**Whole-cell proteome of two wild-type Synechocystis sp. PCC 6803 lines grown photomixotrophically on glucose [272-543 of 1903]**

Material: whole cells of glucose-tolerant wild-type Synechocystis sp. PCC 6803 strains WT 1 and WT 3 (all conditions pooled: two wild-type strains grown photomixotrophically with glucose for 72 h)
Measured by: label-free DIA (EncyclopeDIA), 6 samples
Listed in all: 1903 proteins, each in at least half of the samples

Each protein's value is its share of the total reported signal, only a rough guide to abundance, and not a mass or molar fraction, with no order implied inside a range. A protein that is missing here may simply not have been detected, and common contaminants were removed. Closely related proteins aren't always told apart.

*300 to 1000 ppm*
acsF1 (Magnesium-protoporphyrin IX monomethyl ester [oxidative] cyclase 1); ape2 (Aminopeptidase N); argB (Acetylglutamate kinase); argF (Ornithine carbamoyltransferase); argH (Argininosuccinate lyase); argJ (Arginine biosynthesis bifunctional protein ArgJ); argS (Arginine--tRNA ligase); aroA (3-phosphoshikimate 1-carboxyvinyltransferase); aroC (Chorismate synthase); asnS (Asparagine--tRNA ligase); atpF (ATP synthase subunit b); bfrB (Bacterioferritin BfrB); chlP (Geranylgeranyl diphosphate reductase); clpB2 (Chaperone protein ClpB 2); clpP1 (ATP-dependent Clp protease proteolytic subunit 1); clpP3 (Probable ATP-dependent Clp protease proteolytic subunit 3); comB (Probable 2-phosphosulfolactate phosphatase); crhR (RNA helicase CrhR); cysC (Probable adenylyl-sulfate kinase); dapF (Diaminopimelate epimerase); degT (Pleiotropic regulatory protein); fabF (3-oxoacyl-[acyl-carrier-protein] synthase 2); fabI (Enoyl-[acyl-carrier-protein] reductase [NADH] FabI); fda (Fructose-bisphosphate aldolase class 1); galE (UDP-glucose 4-epimerase); glmS (Glutamine--fructose-6-phosphate aminotransferase [isomerizing]); gltA (Citrate synthase); gltD (NADH-glutamate synthase small subunit); glyQ (Glycine--tRNA ligase alpha subunit).
gpmB (Phosphoglycerate mutase); gpmI (2,3-bisphosphoglycerate-independent phosphoglycerate mutase); gpx2 (Hydroperoxy fatty acid reductase Gpx2); gspE (General secretion pathway protein E); guaA (GMP synthase [glutamine-hydrolyzing]); gyrA (DNA gyrase subunit A); gyrB (DNA gyrase subunit B); hemH (Ferrochelatase); hisA (1-(5-phosphoribosyl)-5-[(5-phosphoribosylamino)methylideneamino] imidazole-4-carboxamide isomerase); hoxH (Hydrogenase large subunit); ileS (Isoleucine--tRNA ligase); ispG (4-hydroxy-3-methylbut-2-en-1-yl diphosphate synthase (ferredoxin)); kaiC3 (Circadian clock protein KaiC3); leuC (3-isopropylmalate dehydratase large subunit); lysC (aspartate kinase); mcpA (Methyl-accepting chemotaxis protein); ndhJ (NAD(P)H-quinone oxidoreductase subunit J); ndhO (NAD(P)H-quinone oxidoreductase subunit O); nrtC (Nitrate import ATP-binding protein NrtC); nusA (Transcription termination/antitermination protein NusA); nusG (Transcription termination/antitermination protein NusG); odhB (Dihydrolipoamide acetyltransferase component of pyruvate dehydrogenase complex); petB (Cytochrome b6); pilM (Membrane protein); ppk (Polyphosphate kinase); prlC (oligopeptidase A); proS (Proline--tRNA ligase); psb27 (Photosystem II lipoprotein Psb27); pstB2 (Phosphate import ATP-binding protein PstB 2).
purL (Phosphoribosylformylglycinamidine synthase subunit PurL); pyk1 (Pyruvate kinase 1); pyrR (Bifunctional protein PyrR); recA (Protein RecA); rnd (Ribonuclease D); rne (Ribonuclease E); rpe (Ribulose-phosphate 3-epimerase); rplM (Large ribosomal subunit protein uL13); rplR (Large ribosomal subunit protein uL18); rplY (Large ribosomal subunit protein bL25); rpmA (Large ribosomal subunit protein bL27); rpmB (Large ribosomal subunit protein bL28); rpsO (Small ribosomal subunit protein uS15); rpsT (Small ribosomal subunit protein bS20); sll0064 (Sll0064 protein); sll0173 (Virginiamycin B lyase); sll0180 (Sll0180 protein); sll0227 (Probable peptidyl-prolyl cis-trans isomerase sll0227); sll0293 (Sll0293 protein); sll0395 (phosphoglycerate mutase (2,3-diphosphoglycerate-dependent)); sll0588 (Sll0588 protein); sll0735 (Sll0735 protein); sll0830 (Elongation factor G-like protein); sll0837 (Sll0837 protein); sll1021 (Flotillin family inner membrane protein sll1021); sll1033 (Sll1033 protein); sll1188 (Sll1188 protein); sll1305 (Sll1305 protein); sll1338 (Sll1338 protein).
sll1365 (Sll1365 protein); sll1582 (Sll1582 protein); sll1654 (Universal stress protein Sll1654); sll1783 (Uncharacterized protein sll1783); sll1871 (Circadian input-output histidine kinase CikA); sll1961 (Sll1961 protein); sll5034 (Sll5034 protein); sll7090 (Uncharacterized protein); slr0148 (Ferredoxin); slr0322 (histidine kinase); slr0374 (Uncharacterized AAA domain-containing protein ycf46); slr0442 (Slr0442 protein); slr0635 (Slr0635 protein); slr0729 (Thylakoid-associated protein slr0729); slr0731 (Slr0731 protein); slr0848 (Slr0848 protein); slr0869 (Slr0869 protein); slr0876 (Slr0876 protein); slr0907 (Slr0907 protein); slr0947 (Probable transcriptional regulator ycf27); slr1097 (Slr1097 protein); slr1103 (Slr1103 protein); slr1140 (3-amino-5-hydroxybenzoic acid synthase); slr1160 (Slr1160 protein); slr1220 (Slr1220 protein); slr1266 (Slr1266 protein); slr1273 (Slr1273 protein); slr1301 (Slr1301 protein); slr1322 (Metalloprotease slr1322).
slr1506 (Slr1506 protein); slr1610 (Slr1610 protein); slr1772 (Slr1772 protein); slr1780 (Ycf54-like protein); slr1847 (Nucleoid-associated protein slr1847); slr1854 (Slr1854 protein); slr1859 (Anti-sigma factor antagonist); slr1944 (Slr1944 protein); slr2005 (Slr2005 protein); slr2024 (CheY subfamily); spkB (Serine/threonine-protein kinase B); ssl0467 (Ssl0467 protein); ssl2595 (Ssl2595 protein); thrC (Threonine synthase); trpE (Anthranilate synthase component 1); ureC (Urease subunit alpha); vipp1 (Membrane-associated protein Vipp1); ychF (Ribosome-binding ATPase YchF); yidC (Membrane protein insertase YidC).

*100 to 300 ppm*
alaS (Alanine--tRNA ligase); anmK (Anhydro-N-acetylmuramic acid kinase); apt (Adenine phosphoribosyltransferase); aroB (3-dehydroquinate synthase); arsI2/arsI1 (Arsenate reductase ArsI2); atpC (ATP synthase epsilon chain); bfrA (Bacterial ferritin); ccaA (Carbonic anhydrase); ccmK4 (Carboxysome shell protein CcmK4); chlH (magnesium chelatase); clpB1 (Chaperone protein ClpB 1); cpcS2 (Chromophore lyase CpcS/CpeS 2); cysK (Cysteine synthase); cysM (cysteine synthase); dapB (4-hydroxy-tetrahydrodipicolinate reductase); ddl (D-alanine--D-alanine ligase); dfa1 (Diflavin flavoprotein A 1); dfa3 (Putative diflavin flavoprotein A 3); dnaK3 (Chaperone protein dnaK3); dnaN (Beta sliding clamp).
frdA (Succinate dehydrogenase flavoprotein subunit); frmA (S-(hydroxymethyl)glutathione dehydrogenase); ftrC (Ferredoxin-thioredoxin reductase, catalytic chain); gabD (Probable succinate-semialdehyde dehydrogenase [NADP(+)]); gatC (Glutamyl-tRNA(Gln) amidotransferase subunit C); gst (Glutathione S-transferase); gst1 (Glutathione S-transferase); hisC (Histidinol-phosphate aminotransferase); hisF (Imidazole glycerol phosphate synthase subunit HisF); hisZ (ATP phosphoribosyltransferase regulatory subunit); hpcE (5-oxo-1,2,5-tricarboxilic-3-penten acid decarboxilase/isomer); hsp17 (16.6 kDa small heat shock protein, molecular chaperon); ilvA (L-threonine dehydratase); ilvB (Acetolactate synthase); ilvH (Acetolactate synthase small subunit); infC (Translation initiation factor IF-3); lepA (Elongation factor 4); leuA (2-isopropylmalate synthase); lpxA (Acyl-[acyl-carrier-protein]--UDP-N-acetylglucosamine O-acyltransferase); lpxB (Lipid-A-disaccharide synthase).
lysS (Lysine--tRNA ligase); malQ (4-alpha-glucanotransferase); me (Malic enzyme); metH (Methionine synthase); murF (UDP-N-acetylmuramoyl-tripeptide--D-alanyl-D-alanine ligase); ndbB (Demethylphylloquinone reductase NdbB); ndhI (NAD(P)H-quinone oxidoreductase subunit I); ndhN (NAD(P)H-quinone oxidoreductase subunit N); pepP (Xaa-Pro aminopeptidase); petJ (Cytochrome c6); pgl (6-phosphogluconolactonase); phaA (Acetyl-CoA acetyltransferase); plsX (Phosphate acyltransferase); proA1 (Gamma-glutamyl phosphate reductase 1); prs (Ribose-phosphate pyrophosphokinase); psbP (CyanoP); pyrH (Uridylate kinase); rbcR (Probable RuBisCO transcriptional regulator); rfbB (UDP-glucuronate decarboxylase); rfbE (Perosamine synthetase).
rfbM (mannose-1-phosphate guanylyltransferase); rfbU (Mannosyltransferase B); rplW (Large ribosomal subunit protein uL23); rpmC (Large ribosomal subunit protein uL29); rpmE (Large ribosomal subunit protein bL31); rpsQ (Small ribosomal subunit protein uS17); shc (Squalene-hopene-cyclase); sigA (RNA polymerase sigma factor SigA); sll0039 (CheY subfamily); sll0272 (Sll0272 protein); sll0314 (Sll0314 protein); sll0422 (Isoaspartyl peptidase/L-asparaginase); sll0601 (Deaminated glutathione amidase); sll0602 (Sll0602 protein); sll0828 (Putative amidase); sll0887 (Sll0887 protein); sll1040 (Sll1040 protein); sll1089 (Sll1089 protein); sll1106 (Sll1106 protein); sll1298 (Putative carboxymethylenebutenolidase).
sll1380 (Sll1380 protein); sll1528 (Sll1528 protein); sll1530 (Sll1530 protein); sll1682 (Alanine dehydrogenase); sll1769 (Thylakoid protein sll1769); sll1771 (Sll1771 protein); sll1825 (Aklaviketone reductase); sll1891 (Sll1891 protein); sll7085 (CRISPR type III-associated protein domain-containing protein); sll7087 (CRISPR type III-associated protein domain-containing protein); slr0006 (L-threonylcarbamoyladenylate synthase); slr0038 (Slr0038 protein); slr0039 (Uncharacterized protein slr0039); slr0058 (Slr0058 protein); slr0073 (Sensory transduction histidine kinase); slr0147 (Slr0147 protein); slr0151 (Slr0151 protein); slr0193 (RNA-binding protein); slr0369 (Cation or drug efflux system protein); slr0380 (Slr0380 protein).
slr0476 (Slr0476 protein); slr0600 (Slr0600 protein); slr0606 (Slr0606 protein); slr0637 (Slr0637 protein); slr0769 (Slr0769 protein); slr0825 (Slr0825 protein); slr0841 (Slr0841 protein); slr0942 (Aldo/keto reductase slr0942); slr1034 (Thylakoid-associated single-stranded DNA-binding protein slr1034); slr1076 (Slr1076 protein); slr1139 (Thioredoxin-like protein slr1139); slr1150 (Slr1150 protein); slr1334 (Slr1334 protein); slr1363 (Slr1363 protein); slr1535 (Slr1535 protein); slr1540 (UDP-glucose 4-epimerase); slr1763 (Slr1763 protein); slr1841 (Slr1841 protein); slr1908 (Slr1908 protein); slr1940 (Slr1940 protein).
slr1958 (Slr1958 protein); slr2070 (Slr2070 protein); slr2144 (Slr2144 protein); slr7012 (Slr7012 protein); slr7024 (Slr7024 protein); speB1 (N(1)-aminopropylagmatine ureohydrolase); ssl0242 (Ssl0242 protein); ssl1972 (UPF0367 protein ssl1972); ssl2296 (Putative pterin-4-alpha-carbinolamine dehydratase); ssr1600 (Ssr1600 protein); thiC (Phosphomethylpyrimidine synthase); trpA (Tryptophan synthase alpha chain); trpS (Tryptophan--tRNA ligase); upp (Uracil phosphoribosyltransferase); uvrB (UvrABC system protein B); ycf48 (Photosystem II assembly lipoprotein Ycf48); zam (Acetazolamide conferring resistance protein zam).